# Arabidopsis thaliana ATTI6 (Defensin-like protein 197)

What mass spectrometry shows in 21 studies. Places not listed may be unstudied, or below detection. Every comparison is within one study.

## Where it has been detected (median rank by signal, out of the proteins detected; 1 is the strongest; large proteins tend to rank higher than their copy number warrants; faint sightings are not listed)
* rosette | rank 930 of 3800 (3 studies, 620 to 1200)
* leaf epidermis (Arabidopsis thaliana with Fusarium graminearum) | rank 960 of 3600 (1 study)
* leaf epidermis | rank 1200 of 3700 (1 study)
* seedling | rank 1600 of 5400 (5 studies, 1400 to 4400)
* shoot | rank 1700 of 6000 (3 studies, 940 to 1700)
* leaf | rank 1200 of 3000 (5 studies, 200 to 1500)
* whole plant | rank 4000 of 7500 (2 studies, 2300 to 5600)

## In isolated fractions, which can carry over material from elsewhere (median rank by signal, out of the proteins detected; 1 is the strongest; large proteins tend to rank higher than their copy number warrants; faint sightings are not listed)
* rosette, apoplast | rank 32 of 820 (1 study)

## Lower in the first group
* leaves of 28-day-old Arabidopsis thaliana plants; pNHP1 line vs wild type: 2.4-fold (n=3)
* leaves of 28-day-old Arabidopsis thaliana plants; pNHP2 line vs wild type: 2.2-fold (n=3)
* apoplastic cell wall-associated proteins extracted with CaCl2 from rosettes of Arabidopsis thaliana accession Col-0; cold acclimation vs non-acclimated: 1.6-fold (n=4)
* apoplastic cell wall-associated proteins extracted with CaCl2 from rosettes of Arabidopsis thaliana accession N14; cold acclimation vs non-acclimated: 2.2-fold (n=4)
* seedlings of Arabidopsis thaliana Col-0; gun1-101 clpc1 double mutant (20 days) vs wild type (11 days): 2.4-fold (n=3)
* Arabidopsis thaliana Col-0 plants; nitrogen starvation vs control with nitrogen: 2.5-fold (n=4)